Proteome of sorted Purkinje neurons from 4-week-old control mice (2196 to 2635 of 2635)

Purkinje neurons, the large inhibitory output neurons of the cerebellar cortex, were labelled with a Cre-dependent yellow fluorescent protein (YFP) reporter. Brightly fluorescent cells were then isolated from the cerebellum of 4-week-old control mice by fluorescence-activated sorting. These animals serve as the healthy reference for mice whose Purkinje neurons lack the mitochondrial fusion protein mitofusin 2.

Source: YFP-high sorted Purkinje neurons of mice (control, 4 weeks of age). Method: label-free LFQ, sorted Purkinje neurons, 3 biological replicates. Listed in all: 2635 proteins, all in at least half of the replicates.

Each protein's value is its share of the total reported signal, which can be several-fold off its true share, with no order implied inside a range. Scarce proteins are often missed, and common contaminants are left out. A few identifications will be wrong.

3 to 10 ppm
* 2310061I04Rik [B8JJ66]
* Abcb8 [Q9CXJ4]
* Abcd3 [P55096]
* Abce1 [P61222]
* Abhd10 [Q6PE15]
* Abr [Q5SSL4]
* Abraxas2 [Q3TCJ1]
* Acaa2 [Q8BWT1]
* Acbd6 [Q9D061]
* Acin1 [Q9JIX8]
* Acot8 [P58137]
* Actn1 [Q7TPR4]
* Acy1 [Q99JW2]
* Adamts2 [Q8C9W3]
* Afdn [Q9QZQ1]
* Afg3l1 [Q920A7]
* Agps [Q8C0I1]
* Ahsa1 [Q8BK64]
* Ap1g1 [P22892]
* Araf [P04627]
* Arfip1 [G5E8V9]
* Arfip2 [Q8K221]
* Arhgap23 [Q69ZH9]
* Arhgap44 [Q5SSM3]
* Arhgef12 [Q8R4H2]
* Arsa [P50428]
* Arsb [P50429]
* Asl [Q91YI0]
* Atox1 [O08997]
* Atpaf1 [Q811I0]
* Atraid [Q6PGD0]
* B4galnt1 [Q09200]
* Bag5 [Q8CI32]
* Bcap29 [Q61334]
* Bcar1 [Q61140]
* Bzw1 [Q9CQC6]
* Ca14 [Q9WVT6]
* Casq2 [O09161]
* Cbln3 [Q9JHG0]
* Cc2d1a [Q8K1A6]
* Ccdc136 [Q3TVA9]
* Ccdc177 [Q3UHB8]
* Cd81 [P35762]
* Cdk16 [Q04735]
* Cerk [Q8K4Q7]
* Chchd4 [Q8VEA4]
* Chchd5 [Q9CQP3]
* Chchd7 [Q8K2Q5]
* Chmp1b2/Chmp1b1 [Q9CQD4]
* Chmp2b [Q8BJF9]
* Chmp3 [Q9CQ10]
* Clint1 [Q99KN9]
* Cmc4 [Q61908]
* Cntn2 [Q61330]
* Coasy [Q9DBL7]
* Cog6 [Q8R3I3]
* Comp [Q9R0G6]
* Copz1 [P61924]
* Coro7 [Q9D2V7]
* Cpt2 [P52825]
* Creg1 [O88668]
* Crip2 [Q9DCT8]
* Csdc2 [Q91YQ3]
* Cul2 [Q9D4H8]
* Cybc1 [Q3TYS2]
* Cyp46a1 [Q9WVK8]
* Daam1 [Q8BPM0]
* Ddx19a [Q61655]
* Decr1 [Q9CQ62]
* Dek [Q7TNV0]
* Denr [Q9CQJ6]
* Dgke [Q9R1C6]
* Diras1 [Q91Z61]
* Dmtn [Q9WV69]
* Dnaja4 [Q9JMC3]
* Dnajb4 [Q9D832]
* Dnajc7 [Q9QYI3]
* Ears2 [Q9CXJ1]
* Edf1 [Q9JMG1]
* Efr3b [Q6ZQ18]
* Eif3a [P23116]
* Eif3c [Q8R1B4]
* Eif3e [P60229]
* Eipr1 [Q8K0G5]
* Emc4 [Q9CZX9]
* Eml2 [Q7TNG5]
* Ensa [P60840]
* Ephb2 [P54763]
* Ero1a [Q8R180]
* Etf1 [Q8BWY3]
* Evi5l [H3BL92]
* Exoc8 [Q6PGF7]
* F13a1 [Q8BH61]
* Faf2 [Q3TDN2]
* Fam114a2 [Q8VE88]
* Fam177a1 [Q8BR63]
* Fam20b [Q8VCS3]
* Fam234b [Q8BYI8]
* Farp1 [F8VPU2]
* Farsb [Q9WUA2]
* Fbxo2 [Q80UW2]
* Fbxo41 [Q6NS60]
* Fgf1 [P61148]
* Fmn2 [Q9JL04]
* Frmd4a [Q8BIE6]
* Galnt13 [Q8CF93]
* Gamt [O35969]
* Gapvd1 [Q6PAR5]
* Garnl3 [Q3V0G7]
* Gatb [Q99JT1]
* Gmps [Q3THK7]
* Gnl1 [P36916]
* Golga4 [Q91VW5]
* Grin1 [P35438]
* Grm2 [Q14BI2]
* Grm7 [Q68ED2]
* Gstm7/Gstm2/Gstm4 [Q80W21]
* Gtf2i [Q9ESZ8]
* Gtpbp1 [O08582]
* Hax1 [O35387]
* Hbs1l [Q69ZS7]
* Hccs [P53702]
* Hdhd5 [Q91WM2]
* Hint3 [Q9CPS6]
* Hmg20a [Q9DC33]
* Hnrnpab [Q99020]
* Hspa13 [Q8BM72]
* Hspb1 [P14602]
* Iars1 [Q8BU30]
* Igsf21 [Q7TNR6]
* Ilk [O55222]
* Inpp5j [P59644]
* Kazn [Q69ZS8]
* Kifap3 [P70188]
* Kndc1 [Q0KK55]
* L1cam [Q6PGJ3]
* Lamp1 [P11438]
* Lcmt1 [A2RTH5]
* Lgals1 [P16045]
* Lman2l [P59481]
* Lnpk [Q7TQ95]
* Lonp2 [Q9DBN5]
* Lrrc47 [Q505F5]
* Lrrc57 [Q9D1G5]
* Lsm12 [Q9D0R8]
* Luc7l3 [Q5SUF2]
* Macrod1 [Q922B1]
* Magoh/Magohb [P61327]
* Maip1 [Q8BHE8]
* Man1a1 [P45700]
* Map7d1 [A2AJI0]
* Mark3 [Q03141]
* Mcee [Q9D1I5]
* Mfn2 [Q80U63]
* Micu3 [Q9CTY5]
* Mink1 [Q9JM52]
* Mlycd [Q99J39]
* Mmaa [Q8C7H1]
* Mmab [Q9D273]
* Mob4 [Q6PEB6]
* Mras [O08989]
* Mrpl1 [Q99N96]
* Mrpl27 [Q99N92]
* Mrpl33 [Q9CQP0]
* Mrpl35 [Q9CQL6]
* Mrpl39 [Q9JKF7]
* Mrpl4 [Q9DCU6]
* Mrps15 [Q9DC71]
* Mrps18a [Q99N85]
* Mrps25 [Q9D125]
* Msra [Q9D6Y7]
* Mtx1 [P47802]
* Mtx3 [D3YTP3]
* Nadk2 [Q8C5H8]
* Nap1l5 [Q9JJF0]
* Ncam2 [O35136]
* Nck1 [Q99M51]
* Ndel1/Nde1 [Q9ERR1]
* Ndufaf1 [Q9CWX2]
* Ndufaf5 [A2APY7]
* Ndufaf7 [Q9CWG8]
* Nell2 [Q61220]
* Nif3l1 [Q9EQ80]
* Nop10 [Q9CQS2]
* Nova2 [A0A1W2P872]
* Nploc4 [P60670]
* Nrxn2/Nrxn1 [E9Q7X7]
* Nudt5 [Q9JKX6]
* Nup210 [Q9QY81]
* Osbp [Q3B7Z2]
* Osbpl9 [A2A8Z1]
* Oxa1l [Q8BGA9]
* Oxsm [Q9D404]
* Oxsr1 [Q6P9R2]
* Pacsin3 [Q99JB8]
* Pcbd2 [Q9CZL5]
* Pcsk6 [E9Q4D0]
* Pde1c [Q64338]
* Pde4dip [Q80YT7]
* Pdpk1 [Q9Z2A0]
* Pex5l [Q8C437]
* Pfdn4 [E9Q6U4]
* Pigk [Q9CXY9]
* Pisd [Q8BSF4]
* Plbd2 [Q3TCN2]
* Plcl2 [Q8K394]
* Plrg1 [Q922V4]
* Pnpla8 [Q8K1N1]
* Pnpo [Q91XF0]
* Por [P37040]
* Ppfia1 [B2RXW8]
* Ppp1r1a [Q9ERT9]
* Ppp1r2 [Q9DCL8]
* Ppp6c [Q9CQR6]
* Ppp6r2 [Q8R3Q2]
* Prep [Q9QUR6]
* Prepl [Q8C167]
* Prkar1b [P12849]
* Prkcd [P28867]
* Prkra [Q9WTX2]
* Prnp [P04925]
* Prpf6 [Q91YR7]
* Psmd13 [Q9WVJ2]
* Psmd14 [O35593]
* Psmd5 [Q8BJY1]
* Ptcd3 [Q14C51]
* Ptdss1 [Q99LH2]
* Ptgds [O09114]
* Ptgr2 [Q8VDQ1]
* Ptgr3 [Q8BGC4]
* Ptprd [Q64487]
* Ptprz1 [B9EKR1]
* Q8C3W1, Uncharacterized protein C1orf198 homolog
* Q8VE95, UPF0598 protein C8orf82 homolog
* Q91V76, Ester hydrolase C11orf54 homolog
* Rab4a [P56371]
* Rab4b [Q91ZR1]
* Ranbp10 [Q6VN19]
* Rap1gap [A2ALS5]
* Rap2a/Rap2c/Rap2b [Q80ZJ1]
* Rasa3 [Q60790]
* Rbbp4 [Q60972]
* Rcn3 [Q8BH97]
* Rdh13 [Q8CEE7]
* Reln [Q60841]
* Reps1 [O54916]
* Rgs10 [Q9CQE5]
* Rnf214 [Q8BFU3]
* RO60 [O08848]
* Rrbp1 [Q99PL5]
* RtcA [Q9D7H3]
* Ryr2 [E9Q401]
* S100a1 [D3YUT6]
* S100a11 [P50543]
* Sae1 [Q9R1T2]
* Safb2 [Q80YR5]
* Sar1a [P36536]
* Sarm1 [Q6PDS3]
* Scfd1 [Q8BRF7]
* Sec24c [G3X972]
* Selenos [Q9BCZ4]
* Serpinb9b [Q9DAV6]
* Serpinh1 [P19324]
* Sestd1 [Q80UK0]
* Sf3b3 [Q921M3]
* Slc38a10 [Q5I012]
* Slc44a1 [Q6X893]
* Slc9a1 [Q61165]
* Smc3 [Q9CW03]
* Smpd3 [Q9JJY3]
* Sms [P97355]
* Snrpg [P62309]
* Sparc [P07214]
* Spg7 [Q3ULF4]
* Spire1 [Q52KF3]
* Src [P05480]
* Srm [Q64674]
* Srp72 [F8VQC1]
* Srpra [Q9DBG7]
* Srsf5 [O35326]
* Stim2 [P83093]
* Stk17b [Q8BG48]
* Stk39 [Q9Z1W9]
* Stx1a [O35526]
* Stx4 [P70452]
* Stx5 [Q8K1E0]
* Stxbp3 [Q60770]
* Stxbp6 [Q8R3T5]
* Supv3l1 [Q80YD1]
* Svop [Q8BFT9]
* Syndig1 [A2ANU3]
* Tbcb [Q9D1E6]
* Tbl2 [Q9R099]
* Tfcp2/Ubp1 [Q9ERA0]
* Tfg [Q9Z1A1]
* Thnsl1 [Q8BH55]
* Tmem9b/Tmem9 [Q9JJR8]
* Tmtc3 [Q8BRH0]
* Tomm7 [Q9D173]
* Tra2a [Q6PFR5]
* Triap1 [Q9D8Z2]
* Trmt10c [Q3UFY8]
* Trpc3 [Q9QZC1]
* Tsg101 [Q61187]
* Tsn [Q62348]
* Tstd3 [Q9D0B5]
* Ttc9b [Q9D6E4]
* Tusc3 [Q8BTV1]
* Uba52/Ubb/Ubc [P62984]
* Ubash3b [Q8BGG7]
* Ubtd2 [Q6PGH0]
* Uchl4 [P58321]
* Ufc1 [Q9CR09]
* Uqcc5 [Q8C1Q6]
* Usp15 [Q8R5H1]
* Vamp3 [P63024]
* Vars1 [Q9Z1Q9]
* Vcpip1 [Q8CDG3]
* Vgf [Q0VGU4]
* Vstm2l [Q6PDS0]
* Wdfy3 [Q6VNB8]
* Wwox [Q91WL8]
* Ykt6 [Q9CQW1]
* Ypel5 [P62700]
* Zbtb18 [Q9WUK6]

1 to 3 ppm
* Abcb6 [Q9DC29]
* Abcf1 [Q6P542]
* Abcf3 [Q8K268]
* Acot11 [Q8VHQ9]
* Acy3 [Q91XE4]
* Adamts4 [Q8BNJ2]
* Afg1l [Q3V384]
* Agpat4 [Q8K4X7]
* Alas1 [Q8VC19]
* Anxa11 [P97384]
* Apip [Q9WVQ5]
* Armc10 [Q9D0L7]
* Asns [Q61024]
* Atp9a [O70228]
* Bltp1 [A2AAE1]
* C2cd2l [Q80X80]
* Cars2 [Q8BYM8]
* Cdc5l [Q6A068]
* Chp1 [P61022]
* Cntnap5b/Cntnap5a [Q0V8T8]
* Czib [Q8BHG2]
* Ddx21 [Q9JIK5]
* Dhx30 [Q99PU8]
* Dlg3 [P70175]
* Eif2s2 [Q99L45]
* Eif3f [Q9DCH4]
* Eif3h [Q91WK2]
* Eif4g2 [Q62448]
* Eif6 [O55135]
* Entpd6 [Q3U0P5]
* Evl [P70429]
* Fam241b [Q9D882]
* Fn3k [Q9ER35]
* Fry [E9Q8I9]
* Get4 [Q9D1H7]
* H2bc12 [Q8CGP1]
* H2bc4/H2bc9 [Q6ZWY9]
* Igbp1 [Q61249]
* Kcmf1 [Q80UY2]
* Kcna2 [P63141]
* Lgi2 [Q8K4Z0]
* Lmbrd2 [Q8C561]
* Lyn [P25911]
* Map6d1 [Q14BB9]
* Mast1 [Q9R1L5]
* Mblac2 [Q8BL86]
* Mdp1 [Q9D967]
* Mfap1b/Mfap1a [C0HKD9]
* Mgst3 [Q9CPU4]
* Mrpl22 [Q8BU88]
* Naga [Q9QWR8]
* Nat10 [Q8K224]
* Ndufaf6 [A2AIL4]
* Nrdc [Q8BHG1]
* Nucb2 [P81117]
* Nup155 [Q99P88]
* Nup93 [Q8BJ71]
* Osbpl8 [B9EJ86]
* Pgm2l1 [Q8CAA7]
* Phf8 [Q80TJ7]
* Pkib [F7D7A9]
* Plcd1 [Q8R3B1]
* Rap1gap2 [Q5SVL6]
* Rbbp7 [Q60973]
* Rbm25 [B2RY56]
* Retreg3 [Q9CQV4]
* Rpl37 [Q9D823]
* S100a16 [Q9D708]
* Sdhc [Q9CZB0]
* Sec24b [Q80ZX0]
* Slc12a6 [Q6P6P5]
* Slc24a2 [Q8BUN9]
* Slc25a18 [Q9DB41]
* Slc6a5 [Q761V0]
* Smarca4 [Q3TKT4]
* Smchd1 [Q6P5D8]
* Snph [Q80U23]
* Snrpb2 [Q9CQI7]
* Sorbs1 [Q62417]
* Specc1 [Q5SXY1]
* Spred2 [Q924S7]
* Stk11 [Q9WTK7]
* Stmn4 [P63042]
* Sult4a1 [P63046]
* Sun1 [Q9D666]
* Synrg [Q5SV85]
* Tbc1d4 [Q8BYJ6]
* Thsd7a [Q69ZU6]
* Tmcc2 [Q80W04]
* Tnpo1/Tnpo2 [Q8BFY9]
* Tomm20 [Q9DCC8]
* Trappc8 [E9PY51]
* Tspan2 [Q922J6]
* Uba5 [Q8VE47]
* Vac14 [Q80WQ2]
* Vps37b [Q8R0J7]
* Wbp11 [Q923D5]
* Wdr5 [P61965]
* Wwp1 [Q8BZZ3]
* Znf512 [Q69Z99]

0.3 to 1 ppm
* Clasp1 [A0A0A6YXZ1]
* Glcci1 [Q8K3I9]
* Hmgn1 [P18608]
* Macrod2 [Q3UYG8]
* Maob [Q8BW75]
* Nucks1 [Q80XU3]
* Nup214 [Q80U93]
* Pbrm1 [Q8BSQ9]
* Rictor [Q6QI06]
* Rpe [Q8VEE0]
* Skt [A2AQ25]
* Srp68 [Q8BMA6]
* Supt16h [Q920B9]

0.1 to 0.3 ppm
* Camta1 [A2A891]
* Gjb1 [P28230]